VKORC1 (Vitamin K epoxide reductase complex subunit 1), Homo sapiens (entries 1 to 216 of 433)

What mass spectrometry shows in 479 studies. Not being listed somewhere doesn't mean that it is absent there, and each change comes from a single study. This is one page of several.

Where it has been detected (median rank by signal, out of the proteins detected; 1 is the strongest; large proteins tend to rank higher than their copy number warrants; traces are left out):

articular chondrocytes: no. 400 of 7200 (1 study)
thoracic aorta: no. 520 of 6800 (1 study)
patient-derived tumoroids: no. 540 of 6600 (1 study)
cytotrophoblast progenitor cells: no. 370 of 2900 (1 study)
NCI-H2030 cells: no. 610 of 6200 (1 study)
iPSC-derived midbrain progenitor cells: no. 770 of 6700 (1 study)
anterior lens capsule: no. 710 of 5500 (1 study)
synovial fibroblasts: no. 600 of 3200 (2 studies, 230 to 960)
LX-2 cells: no. 940 of 7300 (2 studies, 480 to 1400)
blood outgrowth endothelial cells: no. 1000 of 8300 (1 study)
SK-MEL-2 cells: no. 920 of 6600 (1 study)
jejunal enteroids: no. 960 of 6700 (1 study)
telencephalic organoids: no. 910 of 5900 (1 study)
liver endothelial cells: no. 1100 of 8400 (1 study)
microglia: no. 1100 of 7200 (1 study)
DU145 cells: no. 1000 of 6000 (1 study)
cardiac endothelial cells: no. 1200 of 8400 (1 study)
bone marrow mesenchymal stromal cells: no. 950 of 4800 (2 studies, 720 to 1200)
amniotic fluid cells: no. 710 of 2700 (1 study)
aortic valve: no. 850 of 3800 (1 study)
H441 cells: no. 1200 of 7600 (3 studies, 970 to 1300)
HMC3 cells: no. 1200 of 8100 (2 studies, 1200 to 1300)
iPSC-derived microglia: no. 990 of 5000 (2 studies, 810 to 1200)
iPSC-derived midbrain dopaminergic neurons: no. 1200 of 6800 (2 studies, 700 to 1600)
dermal fibroblasts: no. 1100 of 5800 (6 studies, 530 to 3000)
iPSC-derived astrocytes: no. 1200 of 6900 (3 studies, 400 to 3500)
MFM223 and MDA-MB-231 cells: no. 1200 of 6900 (1 study)
prostate cancer organoids: no. 1300 of 7100 (1 study)
skin fibroblasts: no. 1100 of 5100 (4 studies, 290 to 1700)
RCC4 cells: no. 1300 of 6300 (1 study)
NCI-H660 cells: no. 1600 of 9500 (1 study)
endothelial colony forming cells: no. 1500 of 8300 (1 study)
skin: no. 1200 of 5200 (3 studies, 1100 to 3000)
lung endothelial cells: no. 1500 of 8500 (1 study)
intestinal organoid monolayers (Homo sapiens with microbial community): no. 1300 of 6300 (1 study)
kidney endothelial cells: no. 1500 of 8500 (1 study)
glioma stem cells: no. 1600 of 8500 (2 studies)
jejunal enterocytes: no. 1400 of 6200 (1 study)
HSMM-C3 cells: no. 1100 of 4100 (1 study)
liver: no. 1200 of 4900 (11 studies, middle half 790 to 1700)
glioblastoma cells: no. 1600 of 8700 (2 studies, 380 to 2900)
RH36 cells: no. 1200 of 4300 (1 study)
IGROV1 cells: no. 1300 of 5200 (1 study)
intermediate monocytes: no. 1200 of 4100 (1 study)
patient-derived glioblastoma cells: no. 1200 of 4100 (1 study)
3D bone model: no. 1100 of 3300 (1 study)
lung adenocarcinoma cells: no. 1600 of 7100 (2 studies, 1000 to 2100)
skeletal muscle myotubes: no. 1100 of 3400 (2 studies, 430 to 1800)
brain organoids (Homo sapiens with Oropouche virus): no. 1400 of 5200 (1 study)
SK-MEL-147 cells: no. 1700 of 8000 (1 study)
LNCaP cells: no. 1600 of 6500 (4 studies, 1100 to 3400)
LPS141 cells: no. 1600 of 6600 (1 study)
brain endothelial cells: no. 1800 of 8500 (1 study)
CD8+ CAR-T cells: no. 1600 of 6400 (1 study)
primary hepatocytes: no. 1400 of 4900 (3 studies, 720 to 2000)
lung tumor: no. 1400 of 5000 (2 studies, 1200 to 1700)
jejunal mucosa: no. 1600 of 6400 (1 study)
cholangiocytes: no. 1800 of 7500 (1 study)
HepaRG cells: no. 1000 of 2200 (2 studies, 970 to 1000)
iPSC-derived macrophages: no. 1500 of 5300 (3 studies, 270 to 2600)
valve interstitial cells: no. 1900 of 7600 (1 study)
neural progenitor cells: no. 1600 of 5700 (1 study)
macrophages: no. 1300 of 3600 (2 studies, 300 to 2300)
bone marrow mesenchymal progenitor cells: no. 1300 of 3500 (1 study)
proximal tubular epithelial cells: no. 1700 of 6400 (1 study)
T cells: no. 1500 of 4600 (2 studies, 1200 to 1700)
H460 cells: no. 1800 of 6500 (1 study)
epiretinal membrane: no. 750 of 1200 (1 study)
pancreatic islets: no. 1500 of 4700 (1 study)
Merkel cell carcinoma xenograft tumor (Homo sapiens with Mus musculus): no. 2300 of 11000 (1 study)
KURAMOCHI cells: no. 1600 of 5100 (1 study)
H1299 cells: no. 1700 of 5900 (2 studies, 1200 to 2300)
blood neutrophils: no. 1400 of 4000 (6 studies, 580 to 2100)
neural stem cells: no. 2000 of 8400 (2 studies, 1500 to 2600)
NCI-H1975 cells: no. 2000 of 7900 (1 study)
mesenchymal stem cells: no. 1300 of 3300 (3 studies, 180 to 4600)
mobilized peripheral blood CD34+ cells: no. 2100 of 8300 (1 study)
U-87 MG cells: no. 2000 of 7400 (3 studies, 1100 to 3300)
astrocytes: no. 1600 of 4800 (2 studies, 420 to 2800)
liver metastasis: no. 2000 of 7000 (1 study)
testis: no. 1100 of 2000 (1 study)
HEK293 Flp-In cells: no. 2200 of 8400 (1 study)
leukemic stem/progenitor cells: no. 2100 of 7800 (1 study)
trophectoderm-like cells: no. 2200 of 8600 (1 study)
hTERT RPE-1 cells: no. 2000 of 7100 (3 studies, 990 to 3500)
LS174T cells: no. 1900 of 6000 (1 study)
NCI-H23 cells: no. 1800 of 5400 (2 studies, 1200 to 2400)
colorectal tumor: no. 2200 of 8000 (2 studies, 1900 to 2500)
adipose-derived stem cells: no. 1400 of 3100 (1 study)
LN-229 cells: no. 1300 of 2900 (1 study)
low-density neutrophils: no. 1400 of 3100 (1 study)
Huh7 cells: no. 2100 of 7400 (7 studies, 570 to 5900)
ES-2 cells: no. 1700 of 4800 (1 study)
Hs 578T cells: no. 1900 of 5800 (1 study)
bile duct: no. 1700 of 4600 (1 study)
SK-MEL-28 cells: no. 2100 of 7000 (2 studies, 2000 to 2200)
OE33 cells: no. 1900 of 5500 (1 study)
aortic endothelial cells: no. 2000 of 6100 (2 studies, 1900 to 2100)
MelJuSo cells: no. 1800 of 5000 (2 studies, 1500 to 2100)
WI-38 cells: no. 1300 of 2500 (1 study)
iPSC-derived cardiomyocytes: no. 2400 of 8800 (2 studies, 2000 to 2800)
lentoid bodies: no. 2400 of 8700 (1 study)
Panc-1 cells: no. 2100 of 6600 (3 studies, 1200 to 3300)
OVCAR-8 cells: no. 2000 of 6000 (1 study)
DKFZ-BT66 cells: no. 2000 of 5700 (1 study)
placenta barrier model: no. 2200 of 7000 (1 study)
hepatocyte spheroids: no. 1600 of 3700 (1 study)
SaOS-2 cells: no. 2200 of 7000 (1 study)
differentiated neural progenitor cells: no. 2100 of 5900 (1 study)
MO3.13 cells: no. 1200 of 2000 (2 studies, 540 to 1900)
PSN1 cells: no. 2600 of 8900 (1 study)
cultured adipocytes: no. 2100 of 6000 (1 study)
ovarian carcinoma: no. 1800 of 4400 (1 study)
iPSC-derived neurons: no. 2400 of 7500 (4 studies, 1100 to 3000)
MCF10A cells: no. 2100 of 5300 (2 studies, 1300 to 2800)
monocyte-derived macrophages: no. 2000 of 5100 (4 studies, 800 to 3800)
LGG275 astrocytoma cells: no. 2100 of 5300 (1 study)
CD4+ T cells: no. 2500 of 7700 (2 studies, 1400 to 3600)
iPSC-derived cardioids: no. 1900 of 4600 (1 study)
paraganglioma: no. 1700 of 3500 (1 study)
hepatocytes: no. 1900 of 4100 (5 studies, 1100 to 2400)
BLM cells: no. 2600 of 7700 (1 study)
peripheral blood leukemia cells: no. 2200 of 5600 (3 studies, 2200 to 2600)
OVSAHO cells: no. 2100 of 5000 (1 study)
A375 cells: no. 2600 of 7400 (6 studies, 700 to 4400)
BT-549 cells: no. 2200 of 5200 (2 studies, 630 to 3800)
U2OS cells: no. 2300 of 5800 (4 studies, 1400 to 3900)
HT-1080 cells: no. 2800 of 8200 (3 studies, 2000 to 4900)
ovarian tumor: no. 2700 of 7300 (3 studies, 2000 to 4000)
SK-OV-3 cells: no. 2200 of 4900 (1 study)
pancreatic tumor: no. 2800 of 8200 (2 studies, 2600 to 3100)
HL-60 cells: no. 2300 of 5500 (2 studies)
pericytes: no. 2500 of 6500 (1 study)
foreskin fibroblasts: no. 2200 of 5100 (2 studies, 1100 to 3400)
meibomian gland carcinoma cells: no. 1900 of 3800 (1 study)
brown adipocytes: no. 1700 of 3100 (1 study)
A2780 cells: no. 2700 of 7300 (3 studies, 2300 to 3900)
MM1 cells: no. 2500 of 6400 (2 studies, 2200 to 2800)
cardiac fibroblasts: no. 2000 of 3900 (1 study)
kidney cortex: no. 2200 of 4600 (2 studies, 1800 to 2600)
CaOV3 cells: no. 2300 of 5000 (1 study)
Calu-3 cells (Homo sapiens with Severe acute respiratory syndrome coronavirus 2): no. 2700 of 7400 (3 studies, 1300 to 4300)
BJ-5ta cells: no. 2600 of 6400 (1 study)
PC-3 and PC-3M cells: no. 1700 of 2600 (1 study)
MDA-MB-231 cells: no. 2300 of 5100 (9 studies, middle half 1700 to 2400)
double-positive cells: no. 2500 of 5800 (1 study)
HepG2 cells: no. 2800 of 7400 (14 studies, middle half 1100 to 3000)
MIA PaCa-2 cells: no. 2600 of 6100 (6 studies, 1400 to 4200)
SEM cells: no. 3000 of 8100 (1 study)
induced pluripotent stem cells: no. 2900 of 7900 (9 studies, middle half 1800 to 4300)
AML blasts: no. 2300 of 5000 (1 study)
CD34+ bone marrow cells: no. 2100 of 4100 (1 study)
HEK293 cells: no. 2800 of 7400 (18 studies, middle half 2200 to 3900)
PC-3 cells: no. 2800 of 7000 (6 studies, 730 to 5300)
Caco-2 cells: no. 2400 of 5200 (1 study)
breast: no. 2700 of 6600 (2 studies, 2500 to 2800)
1321N1 cells: no. 3400 of 11000 (1 study)
22Rv1 cells: no. 2600 of 6100 (2 studies, 1800 to 3400)
midbrain organoids: no. 2600 of 6300 (1 study)
A549-ACE2 cells (Homo sapiens with Severe acute respiratory syndrome coronavirus 2): no. 2600 of 6300 (1 study)
blood: no. 2000 of 3400 (1 study)
medulloblastoma: no. 2900 of 7200 (1 study)
KGN cells: no. 2300 of 4600 (2 studies, 1700 to 2800)
exocrine pancreas parenchyma: no. 2600 of 5900 (1 study)
ARPE-19 cells: no. 2800 of 6600 (2 studies, 1100 to 4400)
cartilage chondrocytes: no. 1900 of 3100 (1 study)
neurons: no. 2600 of 5800 (1 study)
HEK293T cells: no. 2900 of 7100 (16 studies, middle half 1900 to 3800)
teratoma: no. 2000 of 3400 (1 study)
aortic smooth muscle cells: no. 2500 of 5300 (1 study)
kidney: no. 2000 of 3200 (1 study)
N/TERT-1 keratinocytes: no. 2900 of 6900 (1 study)
UPMM2 cells: no. 1900 of 3000 (1 study)
KM12 cells: no. 2900 of 6700 (1 study)
monocytes (Homo sapiens with Zika virus): no. 1900 of 2800 (1 study)
A549-ACE2 cells: no. 2800 of 6000 (2 studies, 2500 to 3000)
sperm: no. 2500 of 5000 (3 studies, 1800 to 2900)
HEK293A cells: no. 2400 of 4400 (1 study)
RD cells: no. 3200 of 7700 (2 studies, 2500 to 3900)
cultured cancer cells: no. 3300 of 8300 (1 study)
tumor pericytes: no. 2700 of 5600 (1 study)
MCF7 cells: no. 3200 of 7500 (10 studies, middle half 2400 to 3900)
DKFZ-BT40 cells: no. 2800 of 5600 (1 study)
synovial membrane: no. 3100 of 7000 (1 study)
Panc 10.05 cells: no. 2800 of 5500 (1 study)
heart: no. 2500 of 4400 (2 studies, 2200 to 2700)
DLD-1 cells: no. 3300 of 7800 (2 studies, 3000 to 3600)
liver spheroids: no. 2900 of 5900 (1 study)
ME-1 cells: no. 2900 of 5800 (1 study)
Jurkat cells: no. 3200 of 7100 (6 studies, 1800 to 5900)
A549 cells: no. 3100 of 6500 (11 studies, middle half 1800 to 3900)
blood platelets: no. 2400 of 4100 (1 study)
MRC-5 cells: no. 2900 of 5900 (1 study)
DAOY cells: no. 2900 of 5900 (2 studies, 2000 to 3900)
bone marrow mesenchymal stem cells: no. 2400 of 4000 (1 study)
HAP1 cells: no. 3200 of 7100 (4 studies, 2200 to 4100)
2102Ep cells: no. 2200 of 3200 (1 study)
JHOC-5 cells: no. 3200 of 6900 (2 studies, 3100 to 3300)
Ishikawa cells: no. 3200 of 6800 (1 study)
SH-SY5Y cells: no. 3200 of 7000 (6 studies, 930 to 4700)
hepatic stellate cells: no. 3100 of 6400 (1 study)
Tig120 fibroblasts: no. 2300 of 3500 (1 study)
retinal pigment epithelium: no. 3300 of 7100 (1 study)
MRC-5 cells (Homo sapiens with Simian adenovirus Y25 with Severe acute respiratory syndrome coronavirus 2): no. 3100 of 5900 (1 study)
PLB-985 cells: no. 3100 of 5900 (1 study)
WM239A cells: no. 3400 of 7200 (1 study)
HCT116 cells: no. 3500 of 7600 (10 studies, middle half 3300 to 4100)
293T cells: no. 3500 of 7600 (1 study)
KM12L4a cells: no. 3100 of 5600 (1 study)
A673 cells: no. 3100 of 5900 (2 studies, 2800 to 3500)
iPSC-derived retinal pigment epithelium: no. 3500 of 7600 (1 study)
pericytes (Homo sapiens with Human immunodeficiency virus 1 with Severe acute respiratory syndrome coronavirus 2): no. 3300 of 6500 (1 study)
A549-ACE2 cells (Homo sapiens with Severe acute respiratory syndrome-related coronavirus): no. 3100 of 5700 (1 study)
Flp-In T-REx 293 cells: no. 3800 of 8300 (1 study)
MM6 cells: no. 3200 of 5900 (1 study)
U1 cells (Homo sapiens with Human immunodeficiency virus 1): no. 3300 of 6400 (1 study)